Extracellular proteins (exoproteome) of the cyanobacterium Anabaena (Nostoc) sp. PCC 7120 in BG11 medium

Wild-type Anabaena sp. PCC 7120, a filamentous nitrogen-fixing cyanobacterium, was grown in BG11 medium with bicarbonate under light until late exponential phase. The culture medium was passed through 0.45 and 0.22 µm filters to remove cells, and the proteins left in the filtrate were concentrated, digested and measured. The exoproteome holds proteins actively secreted or released from the cell envelope, along with some cytoplasmic proteins released by lysis.

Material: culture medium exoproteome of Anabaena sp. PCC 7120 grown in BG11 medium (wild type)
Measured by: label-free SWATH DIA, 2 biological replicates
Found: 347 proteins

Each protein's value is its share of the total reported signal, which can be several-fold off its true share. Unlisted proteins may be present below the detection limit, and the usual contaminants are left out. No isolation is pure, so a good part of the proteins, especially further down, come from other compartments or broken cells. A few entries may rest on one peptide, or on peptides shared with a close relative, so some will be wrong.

gene,name,abundance (%)
alr4550,Uncharacterized protein alr4550,14
all3984,All3984 protein,9.5
nrtA,Nitrate/nitrite binding protein NrtA,8.7
all0070,Superoxide dismutase,6.3
all7013,All7013 protein,3.6
all7611,All7611 protein,3.2
all3797,All3797 protein,2.9
alr1834,Alr1834 protein,2.8
all5097,All5097 protein,2.7
all1342,All1342 protein,2.5
all4499,All4499 protein,2.3
alr2269,Alr2269 protein,2.1
all1951,Substrate-binding protein of ABC transporter,1.4
all4575,Phosphate-binding protein,1.4
alr3608,Alr3608 protein,1.3
sodB,Superoxide dismutase [Fe],1.2
all0405,All0405 protein,1.2
ndk,Nucleoside diphosphate kinase,1.2
all7597,All7597 protein,1.1
alr0834,Porin major outer membrane protein,1.1
all2358,Phosphonate ABC transport phosphonate binding component,0.99
alr1520,Alr1520 protein,0.89
all0268,All0268 protein,0.86
alr7326,Alr7326 protein,0.8
alr5049,Alr5049 protein,0.77
alr3411,Alr3411 protein,0.72
alr2313,Alr2313 protein,0.69
all4343,All4343 protein,0.57
alr0092,N-acetylmuramoyl-L-alanine amidase,0.57
petF,Ferredoxin-1,0.51
pgk,Phosphoglycerate kinase,0.5
all3179,All3179 protein,0.5
dapL1,LL-diaminopimelate aminotransferase 1,0.49
alr0577,Peptidyl-prolyl cis-trans isomerase,0.49
all1380,All1380 protein,0.45
all4130,Binding protein of ABC transporter component,0.45
alr7346,Alr7346 protein,0.43
all1178,Two-component hybrid sensor and regulator,0.43
alr7233,Alr7233 protein,0.41
all4578,All4578 protein,0.4
alr1360,Alr1360 protein,0.4
alr7345,Alr7345 protein,0.39
gor,Glutathione reductase,0.38
alr3539,Alr3539 protein,0.38
all7598,All7598 protein,0.35
alr0051,IMP dehydrogenase,0.34
ppa,Inorganic pyrophosphatase,0.34
all4869,All4869 protein,0.32
ilvD,Dihydroxy-acid dehydratase,0.31
alr3932,Alr3932 protein,0.31
alr2887,Alr2887 protein,0.3
all1939,Processing proteinase,0.29
all1940,Protease,0.29
alr1370,Alr1370 protein,0.28
all2116,All2116 protein,0.28
alr0093,N-acetylmuramoyl-L-alanine amidase,0.27
all0089,All0089 protein,0.27
all3916,All3916 protein,0.27
alr0114,Alr0114 protein,0.27
all3786,All3786 protein,0.27
alr7169,L-amino acid oxidase,0.27
alr4979,Alr4979 protein,0.25
all7607,All7607 protein,0.24
alr2117,Alr2117 protein,0.24
alr1819,Alr1819 protein,0.23
fraH,Protein FraH,0.21
alr7384,Alr7384 protein,0.21
dpsA,Nutrient stress-induced DNA-binding protein,0.19
all3310,All3310 protein,0.19
all2500,Carboxyl-terminal protease,0.19
glnA,Glutamine synthetase,0.18
alr0782,Ribulose-phosphate 3-epimerase,0.17
alr2359,Alr2359 protein,0.17
rbpE,Putative RNA-binding protein RbpE,0.16
alr2954,Alr2954 protein,0.15
petH,Ferredoxin--NADP reductase,0.15
purH,Bifunctional purine biosynthesis protein PurH,0.15
all4539,L-sorbosone dehydrogenase,0.15
all4999,N-acetylmuramoyl-L-alanine amidase,0.15
all4464,3'-phosphoadenylylsulfate reductase,0.15
all7151,All7151 protein,0.15
all7614,All7614 protein,0.14
alr2535,Branched-chain amino-acid ABC transport system periplasmic binding protein,0.14
alr3345,Alr3345 protein,0.14
nucA,Nuclease,0.14
all7121,All7121 protein,0.14
cynS,Cyanate hydratase,0.14
asl2850,Asl2850 protein,0.13
all7187,All7187 protein,0.13
alr1605,Alr1605 protein,0.12
alr3276,Alr3276 protein,0.12
all0322,Sulfate-binding protein,0.12
alr2927,Alr2927 protein,0.11
alr4741,Alr4741 protein,0.11
asr4549,Putative pterin-4-alpha-carbinolamine dehydratase,0.11
all1783,All1783 protein,0.097
all3325,All3325 protein,0.095
all2909,Metal-independent carbonic anhydrase,0.095
alr1906,Alr1906 protein,0.093
asl4098,Asl4098 protein,0.092
alr4740,Alr4740 protein,0.091
all2736,All2736 protein,0.089
all3520,All3520 protein,0.087
psaE,Photosystem I reaction center subunit IV,0.083
all2110,All2110 protein,0.082
alr4637,Alr4637 protein,0.082
pepA,Probable cytosol aminopeptidase,0.082
alr4745,Dihydrolipoyl dehydrogenase,0.082
all0275,Glycerophosphoryl diester phosphodiesterase,0.081
cpcA,C-phycocyanin alpha subunit,0.08
alr7261,Endonuclease,0.078
argJ2,Arginine biosynthesis bifunctional protein ArgJ 2,0.077
alr3720,Alr3720 protein,0.074
pecA,Phycoerythrocyanin alpha chain,0.073
all2108,All2108 protein,0.071
psbO,Photosystem II extrinsic protein O,0.07
all2303,Dihydroorotase,0.068
alr0140,Periplasmic oligopeptide-binding protein of oligopeptide ABC transporter,0.064
alr1548,Alr1548 protein,0.064
alr4448,Beta-xylanase,0.061
ilvC,Ketol-acid reductoisomerase (NADP(+)),0.059
adk1,Adenylate kinase 1,0.059
all7309,All7309 protein,0.058
all1738,Carboxyl-terminal protease,0.058
apcA1,Allophycocyanin subunit alpha 1,0.057
alr1362,Alr1362 protein,0.055
alr5055,Alr5055 protein,0.052
eno,Enolase,0.051
all2438,All2438 protein,0.049
purT,Formate-dependent phosphoribosylglycinamide formyltransferase,0.049
all2277,All2277 protein,0.049
gltX,Glutamate--tRNA ligase,0.048
alr1077,Alr1077 protein,0.048
cpcB,C-phycocyanin beta subunit,0.046
all1691,Cell wall-binding protein Fur,0.044
all2319,Nitrogen regulatory protein P-II,0.044
alr3818,Alr3818 protein,0.043
alr1534,Alr1534 protein,0.043
all7633,All7633 protein,0.042
isiB,Flavodoxin,0.042
all0767,All0767 protein,0.042
alr3242,Heme transport protein,0.041
alr1960,Alr1960 protein,0.04
psb28,Photosystem II reaction center Psb28 protein,0.04
argF,Ornithine carbamoyltransferase,0.039
alr3871,4-alpha-glucanotransferase,0.039
all1835,All1835 protein,0.038
all3333,Nitrate-binding protein,0.038
alr7312,Alr7312 protein,0.036
alr2202,Alr2202 protein,0.036
cbbL,Ribulose bisphosphate carboxylase large chain,0.035
alr0474,Alr0474 protein,0.034
all3332,All3332 protein,0.033
all2314,All2314 protein,0.033
all3324,All3324 protein,0.032
asr3053,Asr3053 protein,0.031
all3292,All3292 protein,0.03
all0351,All0351 protein,0.03
all5011,All5011 protein,0.03
alr0359,Alr0359 protein,0.029
alr3090,Alr3090 protein,0.029
alr3607,Alr3607 protein,0.028
alr2060,Alr2060 protein,0.028
all4295,All4295 protein,0.028
asl0060,Asl0060 protein,0.028
alr4028,Alr4028 protein,0.028
all1958,All1958 protein,0.028
all3635,All3635 protein,0.028
all0833,Periplasmic solute binding protein for ABC transport system,0.028
iacT,Iron and copper transporter IacT,0.028
psbU,Photosystem II extrinsic protein U,0.027
alr4380,Delta-aminolevulinic acid dehydratase,0.027
alr4552,Cysteine synthase,0.027
tal,Transaldolase,0.027
pdxJ,Pyridoxine 5'-phosphate synthase,0.027
all3791,Ribonuclease D,0.026
all1814,All1814 protein,0.026
accB,Biotin carboxyl carrier protein of acetyl-CoA carboxylase,0.025
alr3512,"7,8-dihydroneopterin aldolase",0.024
aspS,Aspartate--tRNA(Asp/Asn) ligase,0.024
alr5361,Alr5361 protein,0.022
all2375,All2375 protein,0.022
alr2947,Alr2947 protein,0.022
all2050,All2050 protein,0.021
azoR,FMN-dependent NADH:quinone oxidoreductase,0.021
alr3338,Phosphoglycerate mutase,0.021
alr2479,Transcriptional regulator,0.02
alr1144,Alr1144 protein,0.02
all2008,Serine proteinase,0.02
alr3297,Alr3297 protein,0.02
all3515,All3515 protein,0.02
purD,Phosphoribosylamine--glycine ligase,0.019
all4145,All4145 protein,0.019
all0783,Methylenetetrahydrofolate reductase,0.019
alr7163,Transposase,0.019
alr7361,Sugar-non-specific nuclease inhibitor,0.019
all4523,All4523 protein,0.018
all0495,All0495 protein,0.018
petJ,Cytochrome c6,0.018
tuf,Elongation factor Tu,0.018
all3541,All3541 protein,0.018
all0513,All0513 protein,0.017
alr4029,Alr4029 protein,0.017
petE,Plastocyanin,0.017
all0911,Phosphate-binding protein,0.016
all1723,All1723 protein,0.016
all4367,All4367 protein,0.016
all0186,All0186 protein,0.015
pgl,6-phosphogluconolactonase,0.015
alr3445,Alr3445 protein,0.015
alr1041,"D-fructose 1,6-bisphosphatase class 2/sedoheptulose 1,7-bisphosphatase",0.015
ispF,"2-C-methyl-D-erythritol 2,4-cyclodiphosphate synthase",0.015
alr4831,mRNA-binding protein,0.015
all0157,All0157 protein,0.015
apcB,Allophycocyanin subunit beta,0.014
alr0702,Serine proteinase,0.014
alr0335,Threonine--tRNA ligase,0.014
asl4482,Asl4482 protein,0.014
all1101,Ferrichrome iron receptor,0.014
all3288,All3288 protein,0.014
alr4132,Alr4132 protein,0.014
all0002,All0002 protein,0.014
alr3917,Alr3917 protein,0.014
all1027,Periplasmic sugar-binding protein of ABC transporter,0.013
all2521,Cysteine synthase,0.013
alr2426,Alr2426 protein,0.013
alr7243,Alr7243 protein,0.013
rbpF,Putative RNA-binding protein RbpF,0.013
alr4853,Aminotransferase,0.013
alr1004,Alanine--glyoxylate aminotransferase,0.013
all5274,All5274 protein,0.012
all4078,All4078 protein,0.012
dnaJ,Chaperone protein DnaJ,0.012
alr2957,Bifunctional NAD(P)H-hydrate repair enzyme,0.012
alr3715,Alr3715 protein,0.012
cpcC,"Phycobilisome 32.1 kDa linker polypeptide, phycocyanin-associated, rod",0.012
alr0806,Alr0806 protein,0.011
alr2051,Gamma-glutamyltranspeptidase,0.011
all5018,All5018 protein,0.011
alr0267,Alr0267 protein,0.011
alr3339,Dihydroorotase,0.011
all0675,All0675 protein,0.01
alr4893,Alr4893 protein,0.01
alr3548,Alr3548 protein,0.01
acpP,Acyl carrier protein,0.01
alr0946,Alr0946 protein,0.0098
leuB,3-isopropylmalate dehydrogenase,0.0098
asr3544,Asr3544 protein,0.0095
all4038,All4038 protein,0.0094
pecB,Phycoerythrocyanin subunit beta,0.0088
hup,DNA-binding protein HU,0.0086
alr7502,Alr7502 protein,0.0086
rpsB,Small ribosomal subunit protein uS2,0.0086
all2347,"1,4-dihydroxy-2-naphthoyl-CoA synthase",0.0084
all2080,All2080 protein,0.0083
all4388,All4388 protein,0.0082
groES,Co-chaperonin GroES,0.0082
all3532,Dipeptide epimerase,0.0081
rpsT,Small ribosomal subunit protein bS20,0.0077
panD,Aspartate 1-decarboxylase,0.0076
asr3168,Probable small ribosomal subunit protein cS23,0.0073
alr4646,Neopullulanase,0.0072
asr1134,UPF0337 protein asr1134,0.0072
all3660,Two-component response regulator,0.007
alr4683,RNA-binding protein,0.007
all2352,WD-40 repeat protein,0.0069
all7262,All7262 protein,0.0068
alr0880,Oligopeptidase A,0.0064
all1351,All1351 protein,0.0062
alr0989,N5-carboxyaminoimidazole ribonucleotide mutase,0.0062
all3826,All3826 protein,0.0061
all3314,All3314 protein,0.0059
rpsG,Small ribosomal subunit protein uS7,0.0058
all0853,Two-component sensor histidine kinase,0.0058
rpsI,Small ribosomal subunit protein uS9,0.0058
all1173,"DNA-binding protein, starvation-inducible",0.0057
all2533,Prolyl endopeptidase,0.0056
rpsQ,Small ribosomal subunit protein uS17,0.0055
asr7037,Asr7037 protein,0.0054
all8089,Phosphate-binding protein of phosphonate ABC transporter,0.0054
alr1348,Assimilatory sulfite reductase (ferredoxin),0.0053
all5013,All5013 protein,0.0049
all4813,Serine/threonine kinase,0.0049
alr1957,Alr1957 protein,0.0048
all0136,30S ribosomal protein S1,0.0047
alr3454,Alr3454 protein,0.0046
rpsM,Small ribosomal subunit protein uS13,0.0045
alr1460,Alr1460 protein,0.0045
all1863,Carboxyphosphonoenolpyruvate phosphonomutase,0.0044
rplI,Large ribosomal subunit protein bL9,0.0044
alr1537,Alr1537 protein,0.0044
alr4067,Alr4067 protein,0.0043
all1919,Non-specific serine/threonine protein kinase,0.0043
all2571,All2571 protein,0.0042
alr4641,Peroxiredoxin,0.004
all2367,Thioredoxin,0.0038
all1750,All1750 protein,0.0037
groEL1,Chaperonin GroEL 1,0.0036
alr1241,Flavin prenyltransferase UbiX,0.0034
cbbS,Ribulose bisphosphate carboxylase small subunit,0.0034
all4763,All4763 protein,0.0034
cpcT1,Phycocyanobilin lyase CpcT,0.0033
all0441,DNA topoisomerase (ATP-hydrolyzing),0.0033
all0437,All0437 protein,0.0032
all1864,All1864 protein,0.0031
alr4054,S-methyl-5'-thioadenosine phosphorylase,0.0029
all0875,Malto-oligosyltrehalose trehalohydrolase,0.0029
trxA,Thioredoxin 1,0.0027
alr0761,Alr0761 protein,0.0027
alr3863,Alr3863 protein,0.0026
all1253,All1253 protein,0.0026
psaD,Photosystem I reaction center subunit II,0.0024
all3580,All3580 protein,0.0024
asr4959,Asr4959 protein,0.0024
alr3377,Alr3377 protein,0.0022
all0868,Carbon dioxide concentrating mechanism protein,0.0021
rpsF,Small ribosomal subunit protein bS6,0.0021
all1193,All1193 protein,0.002
alr4898,tRNA-dihydrouridine synthase,0.002
gcvH,Glycine cleavage system H protein,0.0019
all4725,Delta-aminolevulinic acid dehydratase,0.0019
alr4783,Alr4783 protein,0.0018
alr2948,Alr2948 protein,0.0017
dnaK2,Chaperone protein dnaK2,0.0017
all1759,Signal recognition particle receptor FtsY,0.0016
asl4547,UPF0367 protein asl4547,0.0016
alr4489,"dTDP-4-dehydrorhamnose 3,5-epimerase",0.0015
fbp,"Fructose-1,6-bisphosphatase class 1",0.0015
asr1156,Asr1156 protein,0.0015
all0862,All0862 protein,0.0013
alr0490,Alr0490 protein,0.0012
groEL2,Chaperonin GroEL 2,0.0011
schT,Schizokinen transporter SchT,0.0011
rpsJ,Small ribosomal subunit protein uS10,0.00097
rplA,Large ribosomal subunit protein uL1,0.00094
all0459,Uncharacterized low temperature-induced protein all0459,0.00091
psbV,Photosystem II extrinsic protein V,0.00085
alr4416,Cystathionine beta-synthase,0.00083
alr5027,Alr5027 protein,0.00081
all0216,All0216 protein,0.00076
infB,Translation initiation factor IF-2,0.00073
cpcG2,Phycobilisome rod-core linker polypeptide CpcG2,0.00067
all8079,All8079 protein,0.00049
alr1143,Alr1143 protein,0.00028
atpF,ATP synthase subunit b,0.00027
all4377,RNA-binding protein,0.00024
all1761,All1761 protein,0.00023

Several of the most abundant proteins are substrate-binding components of ABC transporters, including the nitrate/nitrite-binding NrtA and a phosphate-binding protein, which together with a major outer membrane porin fit a periplasmic or envelope origin. Many top entries are uncharacterized proteins with locus-tag names only. Cytoplasmic enzymes such as nucleoside diphosphate kinase and phosphoglycerate kinase also appear and probably reflect some cell lysis. Values are each protein's share of the total measured signal, not absolute amounts.